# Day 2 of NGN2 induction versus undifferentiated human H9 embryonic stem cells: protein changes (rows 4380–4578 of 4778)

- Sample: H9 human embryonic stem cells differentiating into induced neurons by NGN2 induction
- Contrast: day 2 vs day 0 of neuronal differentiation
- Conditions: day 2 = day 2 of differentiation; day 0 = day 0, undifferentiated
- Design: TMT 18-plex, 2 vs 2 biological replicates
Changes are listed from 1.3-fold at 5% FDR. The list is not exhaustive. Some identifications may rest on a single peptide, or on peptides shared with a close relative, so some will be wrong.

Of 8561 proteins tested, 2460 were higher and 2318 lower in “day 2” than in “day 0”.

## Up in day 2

| Gene | Protein | Fold | Same direction in |
| --- | --- | --- | --- |
| KCTD7 | BTB/POZ domain-containing protein KCTD7 | 1.4-fold | 2/2 |
| DCTN5 | Dynactin subunit 5 | 1.4-fold | 2/2 |
| NRBF2 | Nuclear receptor-binding factor 2 | 1.4-fold | 2/2 |
| MCEE | Methylmalonyl-CoA epimerase, mitochondrial | 1.4-fold | 2/2 |
| TMEM68 | DGAT1/2-independent enzyme synthesizing storage lipids | 1.4-fold | 2/2 |
| CAP2 | Adenylyl cyclase-associated protein 2 | 1.4-fold | 2/2 |
| TFG | Protein TFG | 1.4-fold | 2/2 |
| TBC1D10B | TBC1 domain family member 10B | 1.4-fold | 2/2 |
| MTMR6 | Phosphatidylinositol-3,5-bisphosphate 3-phosphatase MTMR6 | 1.4-fold | 2/2 |
| UBR2 | E3 ubiquitin-protein ligase UBR2 | 1.4-fold | 2/2 |
| TULP4 | Tubby-related protein 4 | 1.4-fold | 2/2 |
| RBM23 | Probable RNA-binding protein 23 | 1.4-fold | 2/2 |
| SEC13 | Protein SEC13 homolog | 1.4-fold | 2/2 |
| MGST3 | Glutathione S-transferase 3, mitochondrial | 1.4-fold | 2/2 |
| COMMD7 | COMM domain-containing protein 7 | 1.4-fold | 2/2 |
| COX7A2 | Cytochrome c oxidase subunit 7A2, mitochondrial | 1.4-fold | 2/2 |
| CMTR2 | Cap-specific mRNA (nucleoside-2'-O-)-methyltransferase 2 | 1.4-fold | 2/2 |
| ABCC10 | ATP-binding cassette sub-family C member 10 | 1.4-fold | 2/2 |
| LMAN1 | Protein ERGIC-53 | 1.4-fold | 2/2 |
| FCSK | L-fucose kinase | 1.4-fold | 2/2 |
| ELP1 | Elongator complex protein 1 | 1.4-fold | 2/2 |
| UNC5C | Netrin receptor UNC5C | 1.4-fold | 2/2 |
| LRPAP1 | Alpha-2-macroglobulin receptor-associated protein | 1.4-fold | 2/2 |
| CFAP20 | Cilia- and flagella-associated protein 20 | 1.4-fold | 2/2 |
| TWF1 | Twinfilin-1 | 1.4-fold | 2/2 |
| IMPACT | Protein IMPACT | 1.4-fold | 2/2 |
| ST7 | Suppressor of tumorigenicity 7 protein | 1.4-fold | 2/2 |
| RAD51B | DNA repair protein RAD51 homolog 2 | 1.4-fold | 2/2 |
| PIN1 | Peptidyl-prolyl cis-trans isomerase NIMA-interacting 1 | 1.4-fold | 2/2 |
| ACLY | ATP-citrate synthase | 1.4-fold | 2/2 |
| TVP23C | Golgi apparatus membrane protein TVP23 homolog C | 1.4-fold | 2/2 |
| BORCS8 | BLOC-1-related complex subunit 8 | 1.4-fold | 2/2 |
| AMFR | E3 ubiquitin-protein ligase AMFR | 1.4-fold | 2/2 |
| EEFSEC | Selenocysteine-specific elongation factor | 1.4-fold | 2/2 |
| MTSS2 | Protein MTSS 2 | 1.4-fold | 2/2 |
| ASCC2 | Activating signal cointegrator 1 complex subunit 2 | 1.4-fold | 2/2 |
| PLCD1 | 1-phosphatidylinositol 4,5-bisphosphate phosphodiesterase delta-1 | 1.4-fold | 2/2 |
| DRAM2 | DNA damage-regulated autophagy modulator protein 2 | 1.4-fold | 2/2 |
| CLPB | Mitochondrial disaggregase | 1.4-fold | 2/2 |
| ORC3 | Origin recognition complex subunit 3 | 1.4-fold | 2/2 |
| ASAP2 | Arf-GAP with SH3 domain, ANK repeat and PH domain-containing protein 2 | 1.4-fold | 2/2 |
| ASXL2 | Putative Polycomb group protein ASXL2 | 1.4-fold | 2/2 |
| TFDP2 | Transcription factor Dp-2 | 1.4-fold | 2/2 |
| SLC12A4 | Solute carrier family 12 member 4 | 1.4-fold | 2/2 |
| C15orf40 | UPF0235 protein C15orf40 | 1.4-fold | 2/2 |
| GOLGA7 | Golgin subfamily A member 7 | 1.4-fold | 2/2 |
| MAPK9 | Mitogen-activated protein kinase 9 | 1.4-fold | 2/2 |
| FEZ1 | Fasciculation and elongation protein zeta-1 | 1.4-fold | 2/2 |
| CDC25C | M-phase inducer phosphatase 3 | 1.4-fold | 2/2 |
| ETNK2 | Ethanolamine kinase 2 | 1.4-fold | 2/2 |
| HLA-DMA | HLA class II histocompatibility antigen, DM alpha chain | 1.4-fold | 2/2 |
| GNB5 | Guanine nucleotide-binding protein subunit beta-5 | 1.4-fold | 2/2 |
| SAMM50 | Sorting and assembly machinery component 50 homolog | 1.4-fold | 2/2 |
| SLC25A46 | Mitochondrial outer membrane protein SLC25A46 | 1.4-fold | 2/2 |
| MYDGF | Myeloid-derived growth factor | 1.4-fold | 2/2 |
| HSD17B7 | 3-keto-steroid reductase/17-beta-hydroxysteroid dehydrogenase 7 | 1.4-fold | 2/2 |
| VPS37C | Vacuolar protein sorting-associated protein 37C | 1.4-fold | 2/2 |
| CCDC88A | Girdin | 1.4-fold | 2/2 |
| EXOC4 | Exocyst complex component 4 | 1.4-fold | 2/2 |
| ARF5 | ADP-ribosylation factor 5 | 1.4-fold | 2/2 |
| CERS6 | Ceramide synthase 6 | 1.4-fold | 2/2 |
| VPS25 | Vacuolar protein-sorting-associated protein 25 | 1.4-fold | 2/2 |
| SDHA | Succinate dehydrogenase [ubiquinone] flavoprotein subunit, mitochondrial | 1.4-fold | 2/2 |
| MLEC | Malectin | 1.4-fold | 2/2 |
| POLR2M | DNA-directed RNA polymerase II subunit GRINL1A | 1.4-fold | 2/2 |
| ZER1 | Protein zer-1 homolog | 1.4-fold | 2/2 |
| NIT2 | Omega-amidase NIT2 | 1.4-fold | 2/2 |
| BAP1 | Ubiquitin carboxyl-terminal hydrolase BAP1 | 1.4-fold | 2/2 |
| PGM2L1 | Glucose 1,6-bisphosphate synthase | 1.4-fold | 2/2 |
| EIF2B3 | Translation initiation factor eIF2B subunit gamma | 1.4-fold | 2/2 |
| ESYT2 | Extended synaptotagmin-2 | 1.4-fold | 2/2 |
| GRAMD4 | GRAM domain-containing protein 4 | 1.4-fold | 2/2 |
| NUDT7 | Peroxisomal coenzyme A diphosphatase NUDT7 | 1.4-fold | 2/2 |
| SPATA20 | Spermatogenesis-associated protein 20 | 1.4-fold | 2/2 |
| TSG101 | Tumor susceptibility gene 101 protein | 1.4-fold | 2/2 |
| NEO1 | Neogenin | 1.4-fold | 2/2 |
| PIGO | GPI ethanolamine phosphate transferase 3, catalytic subunit | 1.4-fold | 2/2 |
| TRAPPC9 | Trafficking protein particle complex subunit 9 | 1.4-fold | 2/2 |
| CDC45 | Cell division control protein 45 homolog | 1.4-fold | 2/2 |
| PCNT | Pericentrin | 1.4-fold | 2/2 |
| VIPAS39 | Spermatogenesis-defective protein 39 homolog | 1.4-fold | 2/2 |
| MAEA | E3 ubiquitin-protein transferase MAEA | 1.4-fold | 2/2 |
| TACO1 | Translational activator of cytochrome c oxidase 1 | 1.3-fold | 2/2 |
| GLRX | Glutaredoxin-1 | 1.3-fold | 2/2 |
| ZFYVE19 | Abscission/NoCut checkpoint regulator | 1.3-fold | 2/2 |
| NEK1 | Serine/threonine-protein kinase Nek1 | 1.3-fold | 2/2 |
| PXK | PX domain-containing protein kinase-like protein | 1.3-fold | 2/2 |
| SLC9A6 | Sodium/hydrogen exchanger 6 | 1.3-fold | 2/2 |
| ENTPD6 | Ectonucleoside triphosphate diphosphohydrolase 6 | 1.3-fold | 2/2 |
| NAT14 | Probable N-acetyltransferase 14 | 1.3-fold | 2/2 |
| PDZD8 | PDZ domain-containing protein 8 | 1.3-fold | 2/2 |
| ATP6V1B1 | V-type proton ATPase subunit B, kidney isoform | 1.3-fold | 2/2 |
| HYKK | Hydroxylysine kinase | 1.3-fold | 2/2 |
| CXXC5 | CXXC-type zinc finger protein 5 | 1.3-fold | 2/2 |
| JMJD7 | Bifunctional peptidase and (3S)-lysyl hydroxylase JMJD7 | 1.3-fold | 2/2 |
| DUS4L-BCAP29 | Isoform of O95620, DUS4L-BCAP29 readthrough | 1.3-fold | 2/2 |
| TGFBR3 | Transforming growth factor beta receptor type 3 | 1.3-fold | 2/2 |
| ATP2A2 | Sarcoplasmic/endoplasmic reticulum calcium ATPase 2 | 1.3-fold | 2/2 |
| PABIR2 | PABIR family member 2 | 1.3-fold | 2/2 |

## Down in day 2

| Symbol | Protein name | Fold | Same direction in |
| --- | --- | --- | --- |
| BRWD1 | Bromodomain and WD repeat-containing protein 1 | 1.3-fold | 2/2 |
| EXOSC3 | Exosome complex component RRP40 | 1.3-fold | 2/2 |
| RC3H1 | Roquin-1 | 1.3-fold | 2/2 |
| ZNF212 | Zinc finger protein 212 | 1.3-fold | 2/2 |
| TOMM34 | Mitochondrial import receptor subunit TOM34 | 1.3-fold | 2/2 |
| CENPS | Centromere protein S | 1.3-fold | 2/2 |
| TTC14 | Tetratricopeptide repeat protein 14 | 1.3-fold | 2/2 |
| MRPL49 | Large ribosomal subunit protein mL49 | 1.3-fold | 2/2 |
| MRPL50 | Large ribosomal subunit protein mL50 | 1.3-fold | 2/2 |
| PRMT7 | Protein arginine N-methyltransferase 7 | 1.3-fold | 2/2 |
| COX5A | Cytochrome c oxidase subunit 5A, mitochondrial | 1.3-fold | 2/2 |
| PDLIM5 | PDZ and LIM domain protein 5 | 1.3-fold | 2/2 |
| MED1 | Mediator of RNA polymerase II transcription subunit 1 | 1.3-fold | 2/2 |
| MAPK8IP1 | C-Jun-amino-terminal kinase-interacting protein 1 | 1.3-fold | 2/2 |
| USP28 | Ubiquitin carboxyl-terminal hydrolase 28 | 1.3-fold | 2/2 |
| POLE3 | DNA polymerase epsilon subunit 3 | 1.3-fold | 2/2 |
| RPL30 | Large ribosomal subunit protein eL30 | 1.3-fold | 2/2 |
| LAMC3 | Laminin subunit gamma-3 | 1.3-fold | 2/2 |
| KYAT1 | Kynurenine--oxoglutarate transaminase 1 | 1.3-fold | 2/2 |
| PSMB5 | Proteasome subunit beta type-5 | 1.3-fold | 2/2 |
| ZC3H13 | Zinc finger CCCH domain-containing protein 13 | 1.3-fold | 2/2 |
| ABCB8 | Mitochondrial potassium channel ATP-binding subunit | 1.3-fold | 2/2 |
| FAM3C | Protein FAM3C | 1.3-fold | 2/2 |
| HNRNPA3 | Heterogeneous nuclear ribonucleoprotein A3 | 1.3-fold | 2/2 |
| MINDY2 | Ubiquitin carboxyl-terminal hydrolase MINDY-2 | 1.3-fold | 2/2 |
| RPL24 | Large ribosomal subunit protein eL24 | 1.3-fold | 2/2 |
| L3HYPDH | Trans-3-hydroxy-L-proline dehydratase | 1.3-fold | 2/2 |
| NDUFS3 | NADH dehydrogenase [ubiquinone] iron-sulfur protein 3, mitochondrial | 1.3-fold | 2/2 |
| TRAP1 | Heat shock protein 75 kDa, mitochondrial | 1.3-fold | 2/2 |
| SDF2L1 | Stromal cell-derived factor 2-like protein 1 | 1.3-fold | 2/2 |
| DIS3L | DIS3-like exonuclease 1 | 1.3-fold | 2/2 |
| TLE5 | TLE family member 5 | 1.3-fold | 2/2 |
| SLC25A38 | Mitochondrial glycine transporter | 1.3-fold | 2/2 |
| PPM1E | Protein phosphatase 1E | 1.3-fold | 2/2 |
| WDR53 | WD repeat-containing protein 53 | 1.3-fold | 2/2 |
| MED24 | Mediator of RNA polymerase II transcription subunit 24 | 1.3-fold | 2/2 |
| RRP1B | Ribosomal RNA processing protein 1 homolog B | 1.3-fold | 2/2 |
| MRPS16 | Small ribosomal subunit protein bS16m | 1.3-fold | 2/2 |
| SETX | Probable helicase senataxin | 1.3-fold | 2/2 |
| ATP13A3 | Polyamine-transporting ATPase 13A3 | 1.3-fold | 2/2 |
| PQBP1 | Polyglutamine-binding protein 1 | 1.3-fold | 2/2 |
| GK5 | Glycerol kinase 5 | 1.3-fold | 2/2 |
| ZNF737 | Zinc finger protein 737 | 1.3-fold | 2/2 |
| PCDHB16 | Protocadherin beta-16 | 1.3-fold | 2/2 |
| NCOR1 | Nuclear receptor corepressor 1 | 1.3-fold | 2/2 |
| PYCR2 | Pyrroline-5-carboxylate reductase 2 | 1.3-fold | 2/2 |
| YY1 | Transcriptional repressor protein YY1 | 1.3-fold | 2/2 |
| ACOT9 | Acyl-coenzyme A thioesterase 9, mitochondrial | 1.3-fold | 2/2 |
| PEX6 | Peroxisomal ATPase PEX6 | 1.3-fold | 2/2 |
| MTMR12 | Myotubularin-related protein 12 | 1.3-fold | 2/2 |
| DHX9 | ATP-dependent RNA helicase A | 1.3-fold | 2/2 |
| MRPL20 | Large ribosomal subunit protein bL20m | 1.3-fold | 2/2 |
| BAZ1B | Tyrosine-protein kinase BAZ1B | 1.3-fold | 2/2 |
| CARNMT1 | Carnosine N-methyltransferase | 1.3-fold | 2/2 |
| DHX34 | Probable ATP-dependent RNA helicase DHX34 | 1.3-fold | 2/2 |
| NEPRO | Nucleolus and neural progenitor protein | 1.3-fold | 2/2 |
| SSBP1 | Single-stranded DNA-binding protein, mitochondrial | 1.3-fold | 2/2 |
| WDR45 | WD repeat domain phosphoinositide-interacting protein 4 | 1.3-fold | 2/2 |
| NFRKB | Nuclear factor related to kappa-B-binding protein | 1.3-fold | 2/2 |
| EIF3B | Eukaryotic translation initiation factor 3 subunit B | 1.3-fold | 2/2 |
| YBX3 | Y-box-binding protein 3 | 1.3-fold | 2/2 |
| RERE | Arginine-glutamic acid dipeptide repeats protein | 1.3-fold | 2/2 |
| ADSS1 | Adenylosuccinate synthetase isozyme 1 | 1.3-fold | 2/2 |
| RPS18 | Small ribosomal subunit protein uS13 | 1.3-fold | 2/2 |
| ZC3H4 | Zinc finger CCCH domain-containing protein 4 | 1.3-fold | 2/2 |
| UBL4A | Ubiquitin-like protein 4A | 1.3-fold | 2/2 |
| ATAD5 | ATPase family AAA domain-containing protein 5 | 1.3-fold | 2/2 |
| VAT1 | Synaptic vesicle membrane protein VAT-1 homolog | 1.3-fold | 2/2 |
| ORC4 | Origin recognition complex subunit 4 | 1.3-fold | 2/2 |
| UBE2O | (E3-independent) E2 ubiquitin-conjugating enzyme | 1.3-fold | 2/2 |
| BCLAF1 | Bcl-2-associated transcription factor 1 | 1.3-fold | 2/2 |
| USP33 | Ubiquitin carboxyl-terminal hydrolase 33 | 1.3-fold | 2/2 |
| CDK11B | Cyclin-dependent kinase 11B | 1.3-fold | 2/2 |
| MTHFD1 | C-1-tetrahydrofolate synthase, cytoplasmic | 1.3-fold | 2/2 |
| HNRNPH1 | Heterogeneous nuclear ribonucleoprotein H | 1.3-fold | 2/2 |
| COX5B | Cytochrome c oxidase subunit 5B, mitochondrial | 1.3-fold | 2/2 |
| PDE3A | cGMP-inhibited 3',5'-cyclic phosphodiesterase 3A | 1.3-fold | 2/2 |
| MFSD3 | Major facilitator superfamily domain-containing protein 3 | 1.3-fold | 2/2 |
| RAB12 | Ras-related protein Rab-12 | 1.3-fold | 2/2 |
| TENT4B | Terminal nucleotidyltransferase 4B | 1.3-fold | 2/2 |
| ACOT7 | Cytosolic acyl coenzyme A thioester hydrolase | 1.3-fold | 2/2 |
| NDUFB4 | NADH dehydrogenase [ubiquinone] 1 beta subcomplex subunit 4 | 1.3-fold | 2/2 |
| ACBD6 | Acyl-CoA-binding domain-containing protein 6 | 1.3-fold | 2/2 |
| XPO4 | Exportin-4 | 1.3-fold | 2/2 |
| POLE2 | DNA polymerase epsilon subunit 2 | 1.3-fold | 2/2 |
| ATIC | Bifunctional purine biosynthesis protein ATIC | 1.3-fold | 2/2 |
| CLK2 | Dual specificity protein kinase CLK2 | 1.3-fold | 2/2 |
| RBM28 | RNA-binding protein 28 | 1.3-fold | 2/2 |
| MRPS34 | Small ribosomal subunit protein mS34 | 1.3-fold | 2/2 |
| DPH1 | 2-(3-amino-3-carboxypropyl)histidine synthase subunit 1 | 1.3-fold | 2/2 |
| TAF1 | Transcription initiation factor TFIID subunit 1 | 1.3-fold | 2/2 |
| PAQR7 | Membrane progestin receptor alpha | 1.3-fold | 2/2 |
| TEFM | Transcription elongation factor, mitochondrial | 1.3-fold | 2/2 |
| CDK5RAP1 | Mitochondrial tRNA methylthiotransferase CDK5RAP1 | 1.3-fold | 2/2 |
| PRR14L | Protein PRR14L | 1.3-fold | 2/2 |
| MRPL42 | Large ribosomal subunit protein mL42 | 1.3-fold | 2/2 |
| GADD45GIP1 | Large ribosomal subunit protein mL64 | 1.3-fold | 2/2 |
| PITHD1 | PITH domain-containing protein 1 | 1.3-fold | 2/2 |
| GOSR2 | Golgi SNAP receptor complex member 2 | 1.3-fold | 2/2 |
| CAMKK2 | Calcium/calmodulin-dependent protein kinase kinase 2 | 1.3-fold | 2/2 |